Mus musculus Telomere length regulation protein TEL2 homolog (Telo2)

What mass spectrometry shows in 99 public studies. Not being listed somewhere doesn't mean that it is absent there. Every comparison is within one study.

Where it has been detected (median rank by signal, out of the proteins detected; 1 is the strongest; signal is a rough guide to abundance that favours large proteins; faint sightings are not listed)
• cardiomyocytes	no. 1100 of 5500 (1 study)
• mini-oocytes	no. 1800 of 6000 (1 study)
• embryo head	no. 2200 of 7400 (1 study)
• B16-F10 cells	no. 2800 of 7400 (1 study)
• reticulocytes	no. 1700 of 2700 (1 study)
• Hoxb8 progenitor cells	no. 2300 of 4800 (1 study)
• lens fiber cells	no. 1600 of 2400 (1 study)
• activated CD4+ T cells	no. 2400 of 4600 (2 studies, 2000 to 2700)
• full-grown oocytes	no. 2300 of 4200 (1 study)
• activated B cells	no. 3200 of 7800 (2 studies, 3000 to 3400)
• embryo	no. 2800 of 5700 (1 study)
• B cells	no. 3200 of 7000 (2 studies, 2300 to 4100)
• ML-1 cells	no. 3300 of 7000 (1 study)
• somites	no. 3400 of 7500 (1 study)
• anterior presomitic mesoderm	no. 3400 of 7500 (1 study)
• head	no. 3000 of 5800 (1 study)
• bone marrow-derived macrophages	no. 3500 of 8000 (2 studies, 3100 to 4000)
• primary neurons	no. 3900 of 9200 (1 study)
• posterior presomitic mesoderm	no. 3500 of 7400 (1 study)
• Hepa 1-6 cells	no. 3300 of 6100 (2 studies, 2900 to 3700)
• blood progenitor cells	no. 3800 of 8300 (1 study)
• spermatogonia	no. 3300 of 5900 (2 studies, 3200 to 3300)
• CD8+ T cells	no. 3600 of 6900 (6 studies, 3200 to 4100)
• spermatocytes	no. 3700 of 7000 (1 study)
• immortalized bone marrow-derived macrophages	no. 3600 of 6300 (1 study)
• naive CD4+ T cells	no. 3100 of 4500 (1 study)
• NIH-3T3 cells	no. 3600 of 6200 (2 studies, 2900 to 4400)
• embryonic stem cells	no. 3700 of 6400 (6 studies, 2900 to 4700)
• retina	no. 4000 of 7300 (1 study)
• B16 cells	no. 3500 of 5600 (1 study)
• cortical neurons (Mus musculus with West Nile virus)	no. 3300 of 4800 (1 study)
• AML cells	no. 3600 of 5600 (1 study)
• C2C12 cells	no. 4000 of 7200 (1 study)
• hippocampal neurons	no. 4100 of 7300 (2 studies, 3800 to 4300)
• podocytes	no. 4100 of 7400 (1 study)
• embryonic fibroblasts	no. 4000 of 6800 (9 studies, middle half 3500 to 4600)
• immortalized macrophages	no. 3400 of 4900 (1 study)
• lymph node T cells	no. 4000 of 7000 (1 study)
• liver	no. 4200 of 7200 (3 studies, 3100 to 7100)
• cortical neurons	no. 3900 of 6200 (4 studies, 1000 to 4700)
• MutuDC cells	no. 4000 of 6400 (1 study)
• intestine	no. 4500 of 8000 (1 study)
• BMA3.1A7 cells	no. 3700 of 5500 (1 study)
• cytotoxic T cells	no. 4100 of 6800 (3 studies, 3900 to 4500)
• E0771 cells	no. 3900 of 6000 (1 study)
• MIN6 cells	no. 4700 of 8300 (1 study)
• T cells	no. 4400 of 7400 (1 study)
• round spermatids	no. 4300 of 7000 (1 study)
• Neuro-2a cells	no. 4400 of 7200 (2 studies, 3700 to 5100)
• mast cells	no. 4200 of 6600 (1 study)
• pluripotent stem cells	no. 4400 of 7000 (1 study)
• testis	no. 4800 of 8400 (3 studies, 4600 to 7000)
• lung	no. 4400 of 7100 (2 studies, 3600 to 5200)
• Th2 cells	no. 4500 of 7200 (1 study)
• IMG microglial cells	no. 4800 of 8100 (1 study)
• NSC-34 cells	no. 4300 of 6300 (1 study)
• BV-2 cells	no. 4900 of 8100 (1 study)
• muscle stem cells	no. 4500 of 6900 (1 study)
• hematopoietic progenitor cells	no. 4500 of 6600 (1 study)
• glomeruli	no. 5500 of 9700 (1 study)
• cortex	no. 4600 of 6700 (1 study)
• thymus	no. 5100 of 8000 (1 study)
• colon epithelial cells	no. 5100 of 7700 (1 study)
• gonadal white adipocytes	no. 5100 of 7600 (1 study)
• hippocampus	no. 5200 of 7600 (2 studies, 4700 to 5800)
• brain	no. 5600 of 8800 (2 studies, 5200 to 6100)

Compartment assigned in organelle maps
• cytoplasm	liver

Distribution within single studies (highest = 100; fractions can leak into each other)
• fractions of neural stem cells: cytosol 100, whole 68, nucleus 23

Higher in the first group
• primary B cells from mouse lymph nodes, activated in culture; LPS + IL-4 stimulation vs naive: 4.6× (n=3)
• primary B cells from mouse lymph nodes; activated vs naive: 2.1× (n=3)
• CD19+ B cells sorted from lymph nodes of adult C57BL/6 mice; LPS and IL-4 (24 h) vs naive: 2.3× (n=3)
• B cells purified from lymph nodes of adult C57BL/6 mice; anti-CD40 (40 h) vs naive: 1.6× (n=3)
• B cells purified from lymph nodes of adult C57BL/6 mice; anti-CD40 + IL-4 (40 h) vs naive: 2× (n=3)
• B cells purified from lymph nodes of adult C57BL/6 mice; anti-IgM (40 h) vs naive: 2.7× (n=3)
• B cells purified from lymph nodes of adult C57BL/6 mice; anti-IgM + anti-CD40 (40 h) vs naive: 3× (n=3); this study has 2 more such comparisons
• CD8+ T cells from wild-type mice; CD3/CD28 stimulation for 48 h vs not stimulated, Foxk1 knockout: 2× (n=4)
• mouse embryonic stem cells (E14TG2a) differentiated towards epiblast-like cells; 48 h of epiblast-like cell induction vs untreated: 1.9× (n=4)
• mouse embryonic stem cells (E14TG2a) differentiated towards epiblast-like cells; 72 h of epiblast-like cell induction vs untreated: 2.4× (n=4)
• mouse embryonic stem cell-derived gastruloids; 120 h vs 0 h: 1.6× (n=3)
• oocyte-like cells (mini-oocytes) induced in culture from mouse embryonic stem cells vs fully grown oocytes collected from ovaries of mice; 4F mini-oocytes (day 21) vs in vivo fully grown oocytes: 2.4× (n=3)
• oocyte-like cells (mini-oocytes) induced in culture from mouse embryonic stem cells vs fully grown oocytes collected from ovaries of mice; 8F mini-oocytes (day 21) vs in vivo fully grown oocytes: 2.5× (n=3)
• pancreatic islets of female mice; beta-cell Vps41 knockout vs floxed control: quantified only in Knockout (n=3)

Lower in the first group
• brain of C57BL/6J mice; 4 weeks vs 1 week of age: 1.7× (n=9)
• cultured primary mouse mast cells; IL-4 vs untreated: 1.6× (n=4)
• cultured primary mouse mast cells; IgE and IL-4 vs untreated: 1.5× (n=4)
• cultured primary mouse mast cells; IgE and IL-33 vs untreated: 1.5× (n=4)
• cultured primary mouse mast cells; IL-4 and IL-33 vs untreated: 1.7× (n=4)
• cultured primary mouse mast cells; IgE, IL-4 and IL-33 vs untreated: 1.6× (n=4)
• mouse MBEC4 brain microvascular endothelial cells; low arginine vs normal arginine medium, both with DMSO: 1.6× (n=3)
• primary hepatocytes isolated from liver of adult male C57BL/6NTac mice and 2D-cultured vs liver of adult male C57BL/6NTac mice; 24 h 2D culture of primary hepatocytes vs whole liver: quantified only in Liver (n=8)
• sorted blood reticulocytes of mice; Ube2h conditional knockout (Vav1-Cre) vs wild type: 1.5× (n=3)
• sorted blood reticulocytes of mice; Maea conditional knockout (Vav1-Cre) vs wild type: 1.4× (n=2)

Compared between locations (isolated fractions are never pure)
• mouse neural stem cells; nucleus vs whole cell input: 3× lower (n=4)
• mouse neural stem cells; nucleus vs cytosol: 4.5× lower (n=4)

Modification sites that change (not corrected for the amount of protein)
• S465 phosphorylation (Q9DC40): cultured hippocampal neurons from mouse embryos (DIV21); high KCl (56 mM, 5 min) vs low KCl (5.6 mM, 5 min): 1.6× higher (n=4)